## Pik3cd (Phosphatidylinositol 4,5-bisphosphate 3-kinase catalytic subunit delta isoform), Mus musculus

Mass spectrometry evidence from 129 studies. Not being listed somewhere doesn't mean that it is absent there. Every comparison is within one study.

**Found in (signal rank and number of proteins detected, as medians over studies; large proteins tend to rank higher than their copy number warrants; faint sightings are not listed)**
- blood myeloid cells; #800 of 6000 (1 study)
- late 2-cell embryo; #930 of 5200 (2 studies, 730 to 1100)
- MII oocytes; #940 of 5200 (3 studies, 640 to 1200)
- naive CD4+ T cells; #790 of 3500 (4 studies, 360 to 1700)
- natural killer cells; #960 of 4600 (1 study)
- bone marrow inflammatory monocytes; #1200 of 6700 (1 study)
- mini-oocytes; #1200 of 6000 (1 study)
- late 1-cell embryo; #1100 of 5200 (2 studies, 940 to 1300)
- Th2 cells; #1300 of 7200 (2 studies, 1200 to 1400)
- activated CD4+ T cells; #1100 of 4600 (2 studies, 930 to 1200)
- full-grown oocytes; #890 of 3200 (2 studies, 850 to 940)
- spinal cord macrophages; #1500 of 8400 (1 study)
- naive CD8+ T cells; #1200 of 4700 (2 studies, 950 to 1400)
- cytotoxic T cells; #1400 of 6600 (5 studies, 1200 to 1500)
- germinal vesicle oocytes; #1100 of 3800 (2 studies)
- activated splenocytes; #1300 of 5000 (1 study)
- AML cells; #1300 of 5600 (1 study)
- B cells; #1500 of 6800 (2 studies, 1100 to 1800)
- 2-cell embryo; #780 of 1800 (2 studies, 700 to 860)
- blood progenitor cells; #1700 of 8300 (1 study)
- T cells; #1500 of 6100 (3 studies, 1400 to 2000)
- 8-cell embryo; #870 of 1900 (4 studies, 730 to 1000)
- CD4+ T cells; #1600 of 6100 (9 studies, middle half 910 to 1700)
- 1-cell embryo; #920 of 2000 (2 studies, 850 to 1000)
- 4-cell embryo; #860 of 1700 (4 studies, 720 to 1100)
- oocytes; #960 of 2000 (5 studies, 370 to 1400)
- lymph node T cells; #1900 of 7000 (1 study)
- metaphase II oocytes; #940 of 1600 (1 study)
- morula; #1600 of 4300 (2 studies, 1300 to 1800)
- CD8+ T cells; #2100 of 6800 (10 studies, middle half 1900 to 2300)
- blood basophils; #1500 of 3700 (1 study)
- T-cell blasts; #1700 of 4100 (1 study)
- Ba/F3 cells; #1900 of 5300 (2 studies, 1900 to 2000)
- MutuDC cells; #2200 of 6400 (1 study)
- preosteoclasts; #2000 of 5600 (1 study)
- spleen B cells; #2100 of 5900 (2 studies, 1900 to 2300)
- bone marrow pro/pre-B cells; #1800 of 4200 (1 study)
- synovial fluid cells; #1700 of 3100 (1 study)
- bone marrow neutrophils; #1900 of 3800 (2 studies, 1800 to 1900)
- γδT17 cells; #2400 of 6100 (1 study)
- activated B cells; #2900 of 7800 (2 studies, 1800 to 4000)
- lung neutrophils; #2100 of 4000 (2 studies, 1800 to 2400)
- oocytes and preimplantation embryos; #1700 of 2600 (1 study)
- spleen T cells; #2000 of 3300 (1 study)
- colon; #3100 of 8200 (2 studies, 2000 to 4200)
- microglia; #2900 of 7000 (5 studies, 2000 to 6300)
- Th17 cells; #2700 of 6000 (1 study)
- Hoxb8-derived neutrophils; #2200 of 3900 (1 study)
- forearm bone; #2900 of 6400 (1 study)
- spleen; #3000 of 6600 (11 studies, middle half 2000 to 3700)
- lineage-negative bone marrow cells; #2400 of 4000 (1 study)
- immortalized bone marrow-derived macrophages; #3000 of 5700 (2 studies, 2500 to 3500)
- bone marrow-derived macrophages; #3200 of 6300 (5 studies, 2100 to 4100)
- induced regulatory T cells; #2500 of 3800 (1 study)
- IMG microglial cells; #3600 of 7700 (2 studies, 3100 to 4100)
- RAW264.7 cells; #3300 of 6200 (1 study)
- pelvis; #3200 of 6100 (1 study)
- femur; #3300 of 6200 (1 study)
- cortex; #2800 of 4200 (1 study)
- thymus; #3900 of 7900 (2 studies, 3000 to 4700)
- bone marrow monocytes; #2800 of 4100 (1 study)
- preMegE bone marrow progenitors; #2900 of 4200 (1 study)
- marginal zone B cells; #3100 of 4900 (1 study)
- splenic marginal zone B cells; #3100 of 4900 (1 study)
- nucleus pulposus; #2900 of 4300 (1 study)
- bone marrow; #4000 of 7600 (2 studies, 3900 to 4000)
- splenic red pulp macrophages; #3700 of 6400 (1 study)
- peritoneal exudate cells; #3200 of 4700 (1 study)
- primary neurons; #4500 of 9200 (1 study)
- peritoneal macrophages; #3900 of 6800 (1 study)
- BMA3.1A7 cells; #3600 of 5500 (1 study)
- hematopoietic progenitor cells; #4000 of 6600 (1 study)
- N9 microglia; #4100 of 6300 (1 study)
- BV-2 cells; #4400 of 7100 (2 studies, 4000 to 4800)
- mast cells; #4400 of 6600 (1 study)
- cultured microglia; #4600 of 7000 (1 study)
- cortical neurons; #5100 of 8600 (1 study)
- glomeruli; #5500 of 9700 (1 study)
- liver; #5300 of 7800 (3 studies, 2100 to 6000)
- striatum; #5700 of 8300 (2 studies, 5300 to 6000)
- lung; #6400 of 9700 (1 study)

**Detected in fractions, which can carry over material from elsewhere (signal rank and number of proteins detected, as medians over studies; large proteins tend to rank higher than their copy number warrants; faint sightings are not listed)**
- bone marrow neutrophils, neutrophil extracellular traps; #1400 of 4600 (1 study)

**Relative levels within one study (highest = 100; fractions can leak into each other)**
- 8-cell embryo 100, late 2-cell embryo 94, MII oocytes 91, 4-cell embryo 88, down to blastocyst 43

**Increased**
- day 4 neutrophils vs day 0 progenitors, control cells, in neutrophils differentiated from mouse Hoxb8 cells for 4 days vs mouse Hoxb8 cell-derived progenitors, before differentiation: 2.1× (n=3)
- CDAHFD vs regular chow, in liver of mice: 2.1× (n=6)
- bleomycin (21 days) vs PBS, in wild type, in lung of adult C57BL/6J mice: 1.5× (n=3)
- IL-4 vs untreated, in cultured primary mouse mast cells: 1.7× (n=4)
- IgE and IL-4 vs untreated, in cultured primary mouse mast cells: 1.7× (n=4)
- IL-4 and IL-33 vs untreated, in cultured primary mouse mast cells: 1.8× (n=4)
- IgE, IL-4 and IL-33 vs untreated, in cultured primary mouse mast cells: 1.8× (n=4)
- postnatal day 5 vs day 2, in oocytes isolated from mouse ovaries: 7.3× (n=6)
- postnatal day 15 vs day 10, in oocytes isolated from mouse ovaries: 1.6× (n=6)
- imiquimod with vehicle gel vs vehicle gel only, in back skin of adult mice: 2.5× (n=6)
- 4 weeks vs 1 week of age, in spleen of C57BL/6J mice: 2.6× (n=10)

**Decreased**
- LPS + IL-4 stimulation vs naive, in primary B cells from mouse lymph nodes, activated in culture: 1.9× (n=3)
- activated vs naive, in primary B cells from mouse lymph nodes: 2.6× (n=3)
- LPS and IL-4 (24 h) vs naive, in CD19+ B cells sorted from lymph nodes of adult C57BL/6 mice: 1.6× (n=3)
- anti-IgM (40 h) vs naive, in B cells purified from lymph nodes of adult C57BL/6 mice: 2.4× (n=3)
- anti-IgM + anti-CD40 (40 h) vs naive, in B cells purified from lymph nodes of adult C57BL/6 mice: 2.7× (n=3)
- anti-IgM + anti-CD40 + IL-4 (40 h) vs naive, in B cells purified from lymph nodes of adult C57BL/6 mice: 2.8× (n=3)
- anti-IgM + IL-4 (40 h) vs naive, in B cells purified from lymph nodes of adult C57BL/6 mice: 2.1× (n=3)
- blastocyst vs full-grown oocyte, in blastocysts from C57BL/6J female x PWK/PhJ male mice, cultured in vitro from 8-cell embryos vs full-grown oocytes of C57BL/6J female mice: 31× (n=2)
- 4 weeks vs 1 week of age, in brain of C57BL/6J mice: 1.8× (n=9)
- CD3/CD28 activation for 24 h vs non-stimulated, empty vector, in primary CD4+ T cells from mice transduced with an empty vector: 1.5× (n=4)
- CD3/CD28 activation for 48 h vs non-stimulated, empty vector, in primary CD4+ T cells from mice transduced with an empty vector: 1.8× (n=4)
- CD3/CD28 stimulation for 48 h vs not stimulated, Foxk1 knockout, in CD8+ T cells from wild-type mice: 2.4× (n=4)
- APP NL-G-F knock-in vs wild type, 12 months old, in CD11b-positive microglia isolated from cerebrum of mice: 1.5× (n=3)
- 4F mini-oocytes (day 21) vs in vivo fully grown oocytes, in oocyte-like cells (mini-oocytes) induced in culture from mouse embryonic stem cells vs fully grown oocytes collected from ovaries of mice: 1.5× (n=3)
- 24 h activation with anti-CD3/CD28 vs resting, young mice, in naive CD4+ T cells purified from spleens of mice: 2.1× (n=3)
- activated (CD11a-positive) vs control (CD11a-negative) CD4+ T cells, in wild-type mice, in flow-sorted splenic CD4+ T cells from Plasmodium chabaudi-infected mice at day 6 of infection: 3.6× (n=3)
- activated (CD11a-positive) vs control (CD11a-negative) CD4+ T cells, in P2rx7 knockout mice, in flow-sorted splenic CD4+ T cells from Plasmodium chabaudi-infected mice at day 6 of infection: 3× (n=3)

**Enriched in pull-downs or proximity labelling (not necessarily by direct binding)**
- Cbl-OST pull-down vs wild-type untagged control, 300 s stimulation, in Strep-Tactin pull-downs from short-term expanded primary mouse CD4+ T cells: quantified only in Cbl 300 s (n=3)

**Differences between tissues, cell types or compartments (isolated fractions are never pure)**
- pDC vs cDC1, in Mus musculus: 2.6× higher (n=4)
- TIS vs parental cell lysate, in Mus musculus T-cell blasts: 1.7× higher (n=3)
- exosomes vs parental cell lysate, in Mus musculus T-cell blasts: 2.2× lower (n=3)
- exosomes vs parental cell lysate, in Mus musculus T-cell blasts: 2.7× lower (n=3)
- thymus vs spleen, in Mus musculus: 2.1× lower (n=3)